== Ribosomal protein L15 (CTHT_0002100), Chaetomium thermophilum [G0RZ88] ==

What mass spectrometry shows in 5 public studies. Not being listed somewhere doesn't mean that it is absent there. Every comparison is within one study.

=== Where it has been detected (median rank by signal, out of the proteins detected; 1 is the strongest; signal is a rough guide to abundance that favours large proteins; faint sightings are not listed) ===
- cultured cells — rank 150 of 5000 (1 study)
- mycelium — rank 1300 of 3700 (1 study)

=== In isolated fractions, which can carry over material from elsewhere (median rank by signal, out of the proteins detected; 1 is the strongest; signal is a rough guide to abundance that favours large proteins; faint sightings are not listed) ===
- cultured cells, high-molecular-weight SEC fractions — rank 65 of 3000 (1 study)

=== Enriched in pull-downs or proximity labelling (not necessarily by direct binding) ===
- Naa15 pull-down vs untagged wild-type control [IgG-Sepharose TAP pull-outs from mycelium of Chaetomium thermophilum]: 4.2-fold (n=3)
- SND3-TwinStrep/CCDC47-FLAG pull-down vs wild-type control pull-down [anti-FLAG pull-downs from Chaetomium thermophilum membranes]: 3.5-fold (n=4)
- SND3-TwinStrep/CCDC47-FLAG pull-down vs wild-type control pull-down, both in the ribosome-pellet fraction [ribosome-pellet fraction of anti-FLAG pull-downs from Chaetomium thermophilum membranes]: 7.2-fold (n=4)